== Zfp384 Zinc finger protein 384, Mus musculus [E9Q1A5] ==

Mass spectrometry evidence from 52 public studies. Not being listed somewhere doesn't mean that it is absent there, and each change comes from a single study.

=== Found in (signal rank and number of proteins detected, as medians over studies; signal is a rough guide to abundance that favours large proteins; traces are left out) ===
* microglia  #2600 of 5800 (2 studies)
* IMG microglial cells  #3200 of 7700 (2 studies, 2100 to 4200)
* CD4+ T cells  #3100 of 7100 (5 studies, 2500 to 3800)
* hepatoma cells  #3600 of 8600 (1 study)
* T cells  #3000 of 6100 (1 study)
* Th17 cells  #3000 of 6000 (1 study)
* blood myeloid cells  #3000 of 6000 (1 study)
* CD8+ T cells  #3500 of 7100 (3 studies, 2800 to 3500)
* cancer-associated fibroblasts  #3100 of 5500 (1 study)
* blood progenitor cells  #3900 of 8300 (1 study)
* bone marrow inflammatory monocytes  #3600 of 6700 (1 study)
* lymph node T cells  #3800 of 7000 (1 study)
* splenic red pulp macrophages  #3700 of 6400 (1 study)
* spinal cord neural stem cells  #3400 of 5400 (1 study)
* Th2 cells  #4000 of 7200 (2 studies, 3300 to 4700)
* embryonic stem cells  #3300 of 4800 (6 studies, 2500 to 3600)
* preosteoclasts  #3700 of 5600 (1 study)
* somites  #4400 of 7800 (1 study)
* posterior presomitic mesoderm  #4400 of 7800 (1 study)
* primary myoblasts  #4000 of 6000 (1 study)
* kidney glomerulus  #5100 of 8800 (1 study)
* embryonic fibroblasts  #4600 of 7100 (2 studies, 3800 to 5400)
* spleen  #4200 of 6100 (1 study)
* liver  #4900 of 7700 (2 studies, 4300 to 5600)
* MIN6 cells  #5200 of 8300 (1 study)
* fibroblasts  #5200 of 7900 (1 study)
* anterior presomitic mesoderm  #5200 of 7500 (1 study)
* thymus  #5500 of 8000 (1 study)
* lung  #5900 of 9100 (2 studies, 5700 to 6100)
* glomeruli  #6200 of 9700 (1 study)

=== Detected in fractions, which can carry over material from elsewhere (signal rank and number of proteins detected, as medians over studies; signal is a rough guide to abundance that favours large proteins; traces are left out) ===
* embryonic stem cells, chromatin  #1300 of 6100 (2 studies, 1100 to 1400)
* embryonic stem cells, nucleus  #1600 of 6700 (1 study)

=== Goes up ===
* CYLD-deficient vs wild-type, day 3 of reprogramming — mouse embryonic fibroblasts and early iPSC colonies during reprogramming with Yamanaka factors — 1.7-fold (n=3)
* CYLD-deficient vs wild-type, day 4 of reprogramming — mouse embryonic fibroblasts and early iPSC colonies during reprogramming with Yamanaka factors — 2.2-fold (n=3)

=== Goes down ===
* TLR9 ligand added vs none, in wild-type B cells stimulated with anti-IgM and anti-CD40 — splenic CD23+ B cells from mice, purified and stimulated in vitro — 1.3-fold (n=4)
* ERK inhibitor (24 h) vs DMSO — primary myoblasts isolated from mouse gastrocnemius muscle and expanded in culture — quantified only in DMSO control (n=3)

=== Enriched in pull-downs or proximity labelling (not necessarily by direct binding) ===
* HA-IKZF1 wild-type pull-down vs control cells pull-down — anti-HA pull-downs from mouse B3 pre-B cells — quantified only in IKZF1 wild type (n=3)
* MBD1 MBD reader-BASU pull-down vs nuclear BASU alone — streptavidin pull-downs of nuclear lysates from mouse embryonic stem cells expressing BASU-tagged constructs — 2.1-fold (n=4)
* BRD2 (anti-mAID) pull-down vs IgG control — anti-mAID pull-downs from nuclear extracts of mouse embryonic stem cells with endogenous BRD2-mAID-V5 — 2.9-fold (n=3)